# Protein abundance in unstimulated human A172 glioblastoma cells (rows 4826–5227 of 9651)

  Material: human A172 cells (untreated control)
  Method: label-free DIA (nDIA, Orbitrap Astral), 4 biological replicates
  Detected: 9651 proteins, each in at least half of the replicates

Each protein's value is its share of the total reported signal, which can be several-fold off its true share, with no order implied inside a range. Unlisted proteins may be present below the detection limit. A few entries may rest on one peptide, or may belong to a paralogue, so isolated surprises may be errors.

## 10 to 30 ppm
  ACAD8 – Isobutyryl-CoA dehydrogenase, mitochondrial
  ADCY6 – Adenylate cyclase type 6
  AFF4 – AF4/FMR2 family member 4
  AGA – N(4)-(beta-N-acetylglucosaminyl)-L-asparaginase
  AGAP3 – Arf-GAP with GTPase, ANK repeat and PH domain-containing protein 3
  AGPAT2 – 1-acyl-sn-glycerol-3-phosphate acyltransferase beta
  AHCYL2 – Adenosylhomocysteinase 3
  AKT3 – RAC-gamma serine/threonine-protein kinase
  AKTIP – AKT-interacting protein
  ALDH6A1 – Methylmalonate-semialdehyde/malonate-semialdehyde dehydrogenase [acylating], mitochondrial
  ALG11 – GDP-Man:Man(3)GlcNAc(2)-PP-Dol alpha-1,2-mannosyltransferase
  ALKBH4 – Alpha-ketoglutarate-dependent dioxygenase alkB homolog 4
  AMOTL2 – Angiomotin-like protein 2
  ANAPC10 – Anaphase-promoting complex subunit 10
  ANKMY2 – Ankyrin repeat and MYND domain-containing protein 2
  ANTXR1 – Anthrax toxin receptor 1
  AP4B1 – AP-4 complex subunit beta-1
  AP4S1 – AP-4 complex subunit sigma-1
  APAF1 – Apoptotic protease-activating factor 1
  APBB2 – Amyloid beta precursor protein binding family B member 2
  APH1A – Gamma-secretase subunit APH-1A
  ARHGEF6 – Rho guanine nucleotide exchange factor 6
  ARMCX2 – Armadillo repeat-containing X-linked protein 2
  ARRDC1 – Arrestin domain-containing protein 1
  ARVCF – Splicing regulator ARVCF
  ASCC1 – Activating signal cointegrator 1 complex subunit 1
  ASPM – Abnormal spindle-like microcephaly-associated protein
  ATF6B – Cyclic AMP-dependent transcription factor ATF-6 beta
  ATG13 – Autophagy-related protein 13
  B3GALT6 – Beta-1,3-galactosyltransferase 6
  B3GLCT – Beta-1,3-glucosyltransferase
  B4GALNT1 – Beta-1,4 N-acetylgalactosaminyltransferase 1
  BAG4 – BAG family molecular chaperone regulator 4
  BAG5 – BAG family molecular chaperone regulator 5
  BBS7 – BBSome complex member BBS7
  BBX – HMG box transcription factor BBX
  BCAP29 – B-cell receptor-associated protein 29
  BCL2L12 – Bcl-2-like protein 12
  BET1 – BET1 homolog
  BET1L – BET1-like protein
  BOD1 – Biorientation of chromosomes in cell division protein 1
  BRAP – BRCA1-associated protein
  BRD1 – Bromodomain-containing protein 1
  BRWD1 – Bromodomain and WD repeat-containing protein 1
  BSDC1 – BSD domain-containing protein 1
  BST2 – Bone marrow stromal antigen 2
  BUD13 – BUD13 homolog
  CAAP1 – Caspase activity and apoptosis inhibitor 1
  CANT1 – Soluble calcium-activated nucleotidase 1
  CARD11 – Caspase recruitment domain-containing protein 11
  CASP2 – Caspase-2
  CBLL1 – E3 ubiquitin-protein ligase Hakai
  CBX4 – E3 SUMO-protein ligase CBX4
  CCDC137 – Coiled-coil domain-containing protein 137
  CCDC88A – Girdin
  CCDC90B – Coiled-coil domain-containing protein 90B, mitochondrial
  CCDC91 – Coiled-coil domain-containing protein 91
  CCDC97 – Coiled-coil domain-containing protein 97
  CCNB2 – G2/mitotic-specific cyclin-B2
  CCNT1 – Cyclin-T1
  CCNY – Cyclin-Y
  CDC42EP3 – Cdc42 effector protein 3
  CDK18 – Cyclin-dependent kinase 18
  CDK5RAP1 – Mitochondrial tRNA methylthiotransferase CDK5RAP1
  CDYL2 – Chromodomain Y-like protein 2
  CENPS – Centromere protein S
  CFAP36 – Cilia- and flagella-associated protein 36
  CGN – Cingulin
  CHCHD6 – MICOS complex subunit MIC25
  CHEK1 – Serine/threonine-protein kinase Chk1
  CHURC1 – Protein Churchill
  CIAO2A – Cytosolic iron-sulfur assembly component 2A
  CKAP2 – Cytoskeleton-associated protein 2
  CLEC16A – Protein CLEC16A
  CLP1 – Polyribonucleotide 5'-hydroxyl-kinase Clp1
  CMIP – C-Maf-inducing protein
  COBLL1 – Cordon-bleu protein-like 1
  COL16A1 – Collagen alpha-1(XVI) chain
  COL1A2 – Collagen alpha-2(I) chain
  COMMD1 – COMM domain-containing protein 1
  COMMD8 – COMM domain-containing protein 8
  CPQ – Carboxypeptidase Q
  CRLF3 – Cytokine receptor-like factor 3
  CROCC – Rootletin
  CSDC2 – Cold shock domain-containing protein C2
  CSNK1G3 – Casein kinase I isoform gamma-3
  CST3 – Cystatin-C
  CTCF – Transcriptional repressor CTCF
  CTNNAL1 – Alpha-catulin
  CUSTOS – Protein CUSTOS
  DCLK2 – Serine/threonine-protein kinase DCLK2
  DDX31 – ATP-dependent DNA helicase DDX31
  DENND1A – DENN domain-containing protein 1A
  DHODH – Dihydroorotate dehydrogenase (quinone), mitochondrial
  DHRS7B – Dehydrogenase/reductase SDR family member 7B
  DHTKD1 – 2-oxoadipate dehydrogenase complex component E1
  DIPK2A – Divergent protein kinase domain 2A
  DMAC1 – Distal membrane-arm assembly complex protein 1
  DMXL1 – DmX-like protein 1
  DNAJB14 – DnaJ homolog subfamily B member 14
  DNAJC1 – DnaJ homolog subfamily C member 1
  DNAJC12 – DnaJ homolog subfamily C member 12
  DNAJC16 – DnaJ homolog subfamily C member 16
  DOCK11 – Dedicator of cytokinesis protein 11
  DPCD – Protein DPCD
  DPH2 – 2-(3-amino-3-carboxypropyl)histidine synthase subunit 2
  DPYD – Dihydropyrimidine dehydrogenase [NADP(+)]
  DSN1 – Kinetochore-associated protein DSN1 homolog
  DUS2 – tRNA-dihydrouridine(20) synthase [NAD(P)+]-like
  DYNC1I1 – Cytoplasmic dynein 1 intermediate chain 1
  EHMT2 – Histone-lysine N-methyltransferase EHMT2
  EIF4E2 – Eukaryotic translation initiation factor 4E type 2
  EPB41L4A – Band 4.1-like protein 4A
  EPG5 – Ectopic P granules protein 5 homolog
  EVL – Ena/VASP-like protein
  F3 – Tissue factor
  FAIM – Fas apoptotic inhibitory molecule 1
  FAM169A – Soluble lamin-associated protein of 75 kDa
  FAM83G – Protein FAM83G
  FARS2 – Phenylalanine--tRNA ligase, mitochondrial
  FBXO38 – F-box only protein 38
  FCF1 – rRNA-processing protein FCF1 homolog
  FCSK – L-fucose kinase
  FECH – Ferrochelatase, mitochondrial
  FMNL3 – Formin-like protein 3
  FNBP1L – Formin-binding protein 1-like
  FYCO1 – FYVE and coiled-coil domain-containing protein 1
  GALNS – N-acetylgalactosamine-6-sulfatase
  GALT – Galactose-1-phosphate uridylyltransferase
  GCFC2 – Intron Large complex component GCFC2
  GDAP1 – Ganglioside-induced differentiation-associated protein 1
  GDAP2 – Ganglioside-induced differentiation-associated protein 2
  GEMIN7 – Gem-associated protein 7
  GMPR – GMP reductase 1
  GNB4 – Guanine nucleotide-binding protein subunit beta-4
  GNL3L – Guanine nucleotide-binding protein-like 3-like protein
  GPC6 – Glypican-6
  GPT2 – Alanine aminotransferase 2
  GTF2A1 – Transcription initiation factor IIA subunit 1
  GTF2H3 – General transcription factor IIH subunit 3
  GTF2H4 – General transcription factor IIH subunit 4
  GTPBP6 – Putative GTP-binding protein 6
  H2AC18 – Histone H2A type 2-A
  H2AX – Histone H2AX
  HAUS8 – HAUS augmin-like complex subunit 8
  HDGFL3 – Hepatoma-derived growth factor-related protein 3
  HEATR5B – HEAT repeat-containing protein 5B
  HEATR6 – HEAT repeat-containing protein 6
  HGSNAT – Heparan-alpha-glucosaminide N-acetyltransferase
  HIP1 – Huntingtin-interacting protein 1
  HLCS – Biotin--protein ligase
  HSPB8 – Heat shock protein beta-8
  IAH1 – Isoamyl acetate-hydrolyzing esterase 1 homolog
  IFIT1 – Antiviral innate immune response effector IFIT1
  IFRD2 – Interferon-related developmental regulator 2
  IMPACT – Protein IMPACT
  INAFM2 – Putative transmembrane protein INAFM2
  INPP4A – Inositol polyphosphate-4-phosphatase type I A
  INTS10 – Integrator complex subunit 10
  INTS14 – Integrator complex subunit 14
  INTS6 – Integrator complex subunit 6
  INTS8 – Integrator complex subunit 8
  IPO13 – Importin-13
  IQCA1 – Dynein regulatory complex protein 11
  IQSEC1 – IQ motif and SEC7 domain-containing protein 1
  ISCA2 – Iron-sulfur cluster assembly 2 homolog, mitochondrial
  ITCH – E3 ubiquitin-protein ligase Itchy homolog
  JAK1 – Tyrosine-protein kinase JAK1
  KAT7 – Histone acetyltransferase KAT7
  KATNA1 – Katanin p60 ATPase-containing subunit A1
  KBTBD2 – Kelch repeat and BTB domain-containing protein 2
  KIAA1217 – Sickle tail protein homolog
  KIF22 – Kinesin-like protein KIF22
  KIN – DNA/RNA-binding protein KIN17
  KLHDC4 – Kelch domain-containing protein 4
  KLHDC8A – Kelch domain-containing protein 8A
  KRT13 – Keratin, type I cytoskeletal 13
  LDAF1 – Lipid droplet assembly factor 1
  LDLRAP1 – Low density lipoprotein receptor adapter protein 1
  LENG1 – Leukocyte receptor cluster member 1
  LETMD1 – LETM1 domain-containing protein 1
  LGALSL – Galectin-related protein
  LIMCH1 – LIM and calponin homology domains-containing protein 1
  LITAF – Lipopolysaccharide-induced tumor necrosis factor-alpha factor
  LPCAT4 – Lysophospholipid acyltransferase LPCAT4
  LPIN1 – Phosphatidate phosphatase LPIN1
  M6PR – Cation-dependent mannose-6-phosphate receptor
  MACO1 – Macoilin
  MADD – MAP kinase-activating death domain protein
  MAP2K6 – Dual specificity mitogen-activated protein kinase kinase 6
  MAP3K4 – Mitogen-activated protein kinase kinase kinase 4
  MAP3K7 – Mitogen-activated protein kinase kinase kinase 7
  MAP4K2 – Mitogen-activated protein kinase kinase kinase kinase 2
  MAPK8 – Mitogen-activated protein kinase 8
  MARK3 – MAP/microtubule affinity-regulating kinase 3
  MAST4 – Microtubule-associated serine/threonine-protein kinase 4
  MASTL – Serine/threonine-protein kinase greatwall
  MBNL2 – Muscleblind-like protein 2
  MDP1 – Magnesium-dependent phosphatase 1
  MED18 – Mediator of RNA polymerase II transcription subunit 18
  MED25 – Mediator of RNA polymerase II transcription subunit 25
  MET – Hepatocyte growth factor receptor
  METTL14 – N(6)-adenosine-methyltransferase non-catalytic subunit METTL14
  MGA – MAX gene-associated protein
  MICA – MHC class I polypeptide-related sequence A
  MID1 – E3 ubiquitin-protein ligase Midline-1
  MIF4GD – MIF4G domain-containing protein
  MKRN2 – E3 ubiquitin-protein ligase makorin-2
  MLF2 – Myeloid leukemia factor 2
  MOB4 – MOB-like protein phocein
  MRPL51 – Large ribosomal subunit protein mL51
  MRPS11 – Small ribosomal subunit protein uS11m
  MRPS30 – Large ribosomal subunit protein mL65
  MSRB3 – Methionine-R-sulfoxide reductase B3
  MT-ND2 – NADH-ubiquinone oxidoreductase chain 2
  MTG1 – Mitochondrial ribosome-associated GTPase 1
  MTMR12 – Myotubularin-related protein 12
  NAA20 – N-alpha-acetyltransferase 20
  NCAM1 – Neural cell adhesion molecule 1
  NCAPD3 – Condensin-2 complex subunit D3
  NCOR1 – Nuclear receptor corepressor 1
  NDOR1 – NADPH-dependent diflavin oxidoreductase 1
  NDUFAF1 – Complex I intermediate-associated protein 30, mitochondrial
  NECAP1 – Adaptin ear-binding coat-associated protein 1
  NOTCH1 – Neurogenic locus notch homolog protein 1
  NRBF2 – Nuclear receptor-binding factor 2
  NRDE2 – Nuclear exosome regulator NRDE2
  NSD3 – Histone-lysine N-methyltransferase NSD3
  NSRP1 – Nuclear speckle splicing regulatory protein 1
  NSUN4 – 5-cytosine rRNA methyltransferase NSUN4
  NUDT15 – Nucleotide triphosphate diphosphatase NUDT15
  NUDT4 – Diphosphoinositol polyphosphate phosphohydrolase 2
  OTUD7B – OTU domain-containing protein 7B
  PANK4 – 4'-phosphopantetheine phosphatase
  PCBD2 – Pterin-4-alpha-carbinolamine dehydratase 2
  PCDHB2 – Protocadherin beta-2
  PCOLCE – Procollagen C-endopeptidase enhancer 1
  PDE6D – Retinal rod rhodopsin-sensitive cGMP 3',5'-cyclic phosphodiesterase subunit delta
  PDGFRA – Platelet-derived growth factor receptor alpha
  PDK3 – [Pyruvate dehydrogenase (acetyl-transferring)] kinase isozyme 3, mitochondrial
  PDZD11 – PDZ domain-containing protein 11
  PET100 – Protein PET100 homolog, mitochondrial
  PEX1 – Peroxisomal ATPase PEX1
  PGK2 – Phosphoglycerate kinase 2
  PHC2 – Polyhomeotic-like protein 2
  PHF8 – Histone lysine demethylase PHF8
  PHLDA3 – Pleckstrin homology-like domain family A member 3
  PHRF1 – PHD and RING finger domain-containing protein 1
  PIGBOS1 – Protein PIGBOS1
  PIK3R1 – Phosphatidylinositol 3-kinase regulatory subunit alpha
  PKP3 – Plakophilin-3
  PLEKHF2 – Pleckstrin homology domain-containing family F member 2
  PMF1 – Polyamine-modulated factor 1
  PNMA5 – Paraneoplastic antigen-like protein 5
  POLE4 – DNA polymerase epsilon subunit 4
  POLR1E – DNA-directed RNA polymerase I subunit RPA49
  PPP2R5A – Serine/threonine-protein phosphatase 2A 56 kDa regulatory subunit alpha isoform
  PPP3CC – Serine/threonine-protein phosphatase 2B catalytic subunit gamma isoform
  PPP4R2 – Serine/threonine-protein phosphatase 4 regulatory subunit 2
  PPP4R3B – Serine/threonine-protein phosphatase 4 regulatory subunit 3B
  PRCC – Proline-rich protein PRCC
  PROSER2 – Proline and serine-rich protein 2
  PRRX2 – Paired mesoderm homeobox protein 2
  PTCD1 – Pentatricopeptide repeat-containing protein 1, mitochondrial
  PTPMT1 – Phosphatidylglycerophosphatase and protein-tyrosine phosphatase 1
  RAB33B – Ras-related protein Rab-33B
  RAI1 – Retinoic acid-induced protein 1
  RALBP1 – RalA-binding protein 1
  RALGAPB – Ral GTPase-activating protein subunit beta
  RAMAC – RNA guanine-N7 methyltransferase activating subunit
  RAPGEF2 – Rap guanine nucleotide exchange factor 2
  RASSF2 – Ras association domain-containing protein 2
  RBBP6 – E3 ubiquitin-protein ligase RBBP6
  RBM45 – RNA-binding protein 45
  RCC1L – RCC1-like G exchanging factor-like protein
  REEP3 – Receptor expression-enhancing protein 3
  RFT1 – Man(5)GlcNAc(2)-PP-dolichol translocation protein RFT1
  RING1 – E3 ubiquitin-protein ligase RING1
  RIOK1 – Serine/threonine-protein kinase RIO1
  RMC1 – Regulator of MON1-CCZ1 complex
  RNASEH2B – Ribonuclease H2 subunit B
  RNASEL – 2-5A-dependent ribonuclease
  RNF214 – RING finger protein 214
  RPAP1 – RNA polymerase II-associated protein 1
  RPP14 – Ribonuclease P protein subunit p14
  RRN3 – RNA polymerase I-specific transcription initiation factor RRN3
  RUSF1 – RUS family member 1
  RXRA – Retinoic acid receptor RXR-alpha
  SAPCD2 – Suppressor APC domain-containing protein 2
  SBF1 – Myotubularin-related protein 5
  SBNO2 – Protein strawberry notch homolog 2
  SCML2 – Sex comb on midleg-like protein 2
  SCYL3 – Protein-associating with the carboxyl-terminal domain of ezrin
  SDE2 – Splicing regulator SDE2
  SDF2L1 – Stromal cell-derived factor 2-like protein 1
  SELENOK – Selenoprotein K
  SEMA4C – Semaphorin-4C
  SERPINE2 – Glia-derived nexin
  SFXN4 – Sideroflexin-4
  SGSM1 – Small G protein signaling modulator 1
  SIRT3 – NAD-dependent protein deacetylase sirtuin-3, mitochondrial
  SKA1 – SKA complex subunit 1
  SLC1A4 – Neutral amino acid transporter A
  SLC25A44 – Solute carrier family 25 member 44
  SLC2A3 – Solute carrier family 2, facilitated glucose transporter member 3
  SLC35E1 – Solute carrier family 35 member E1
  SLC38A2 – Sodium-coupled neutral amino acid symporter 2
  SLC52A2 – Solute carrier family 52, riboflavin transporter, member 2
  SLC5A6 – Sodium-dependent multivitamin transporter
  SLX9 – Ribosome biogenesis protein SLX9 homolog
  SMARCAL1 – SWI/SNF-related matrix-associated actin-dependent regulator of chromatin subfamily A-like protein 1
  SMDT1 – Essential MCU regulator, mitochondrial
  SMG8 – Nonsense-mediated mRNA decay factor SMG8
  SNCB – Beta-synuclein
  SNUPN – Snurportin-1
  SNX18 – Sorting nexin-18
  SNX24 – Sorting nexin-24
  SNX33 – Sorting nexin-33
  SORBS2 – Sorbin and SH3 domain-containing protein 2
  SOWAHC – Ankyrin repeat domain-containing protein SOWAHC
  SPATA20 – Spermatogenesis-associated protein 20
  SPECC1L – Cytospin-A
  SPEN – Msx2-interacting protein
  SPPL2B – Signal peptide peptidase-like 2B
  SQLE – Squalene monooxygenase
  SRCAP – Helicase SRCAP
  SRFBP1 – Serum response factor-binding protein 1
  SSH3 – Protein phosphatase Slingshot homolog 3
  STAT5B – Signal transducer and activator of transcription 5B
  STK38L – Serine/threonine-protein kinase 38-like
  STK4 – Serine/threonine-protein kinase 4
  STRBP – Spermatid perinuclear RNA-binding protein
  SVIL – Supervillin
  SYDE1 – Rho GTPase-activating protein SYDE1
  SYF2 – Pre-mRNA-splicing factor SYF2
  TAF4B – Transcription initiation factor TFIID subunit 4B
  TANK – TRAF family member-associated NF-kappa-B activator
  TAOK3 – Serine/threonine-protein kinase TAO3
  TBCEL – Tubulin-specific chaperone cofactor E-like protein
  TBP – TATA-box-binding protein
  TDP2 – Tyrosyl-DNA phosphodiesterase 2
  TFE3 – Transcription factor E3
  TGFB1 – Transforming growth factor beta-1 proprotein
  THAP11 – THAP domain-containing protein 11
  THEM4 – Acyl-coenzyme A thioesterase THEM4
  THNSL1 – Threonine synthase-like 1
  TIMELESS – Protein timeless homolog
  TIMM10B – Mitochondrial import inner membrane translocase subunit Tim10 B
  TK2 – Thymidine kinase 2, mitochondrial
  TMEM209 – Transmembrane protein 209
  TMEM63A – Mechanosensitive cation channel TMEM63A
  TMOD1 – Tropomodulin-1
  TNIP1 – TNFAIP3-interacting protein 1
  TPRKB – EKC/KEOPS complex subunit TPRKB
  TPRN – Taperin
  TRIM11 – E3 ubiquitin-protein ligase TRIM11
  TRMT11 – tRNA (guanine(10)-N(2))-methyltransferase TRMT11
  TSC22D4 – TSC22 domain family protein 4
  TSEN15 – tRNA-splicing endonuclease subunit Sen15
  TSPAN3 – Tetraspanin-3
  TSR2 – Pre-rRNA-processing protein TSR2 homolog
  TTC13 – Tetratricopeptide repeat protein 13
  TTC17 – Tetratricopeptide repeat protein 17
  TTL – Tubulin--tyrosine ligase
  TUBB8 – Tubulin beta-8 chain
  TUSC2 – Tumor suppressor candidate 2
  TUT7 – Terminal uridylyltransferase 7
  UBE2J1 – Ubiquitin-conjugating enzyme E2 J1
  UBP1 – Upstream-binding protein 1
  UBR3 – E3 ubiquitin-protein ligase UBR3
  UBR7 – Putative E3 ubiquitin-protein ligase UBR7
  UNG – Uracil-DNA glycosylase
  URM1 – Ubiquitin-related modifier 1
  UTP14C – U3 small nucleolar RNA-associated protein 14 homolog C
  UXS1 – UDP-glucuronic acid decarboxylase 1
  VIRMA – Protein virilizer homolog
  VMA22 – Vacuolar ATPase assembly protein VMA22
  VPS37B – Vacuolar protein sorting-associated protein 37B
  VPS50 – Syndetin
  VPS72 – Vacuolar protein sorting-associated protein 72 homolog
  VTI1B – Vesicle transport through interaction with t-SNAREs homolog 1B
  WDFY3 – WD repeat and FYVE domain-containing protein 3
  WDR45 – WD repeat domain phosphoinositide-interacting protein 4
  WDR54 – WD repeat-containing protein 54
  WDR73 – Integrator complex assembly factor WDR73
  WWTR1 – WW domain-containing transcription regulator protein 1
  XPC – DNA repair protein complementing XP-C cells
  XPO4 – Exportin-4
  YAF2 – YY1-associated factor 2
  YIPF3 – Protein YIPF3
  YJU2 – Splicing factor YJU2
  YPEL5 – Protein yippee-like 5
  YTHDF1 – YTH domain-containing family protein 1
  ZC3HC1 – Zinc finger C3HC-type protein 1
  ZER1 – Protein zer-1 homolog
  ZMYM2 – Zinc finger MYM-type protein 2
  ZMYM4 – Zinc finger MYM-type protein 4
  ZNF185 – Zinc finger protein 185
  ZNF318 – Zinc finger protein 318
  ZNF428 – Zinc finger protein 428
  ZNF593 – Zinc finger protein 593
  ZYG11B – Protein zyg-11 homolog B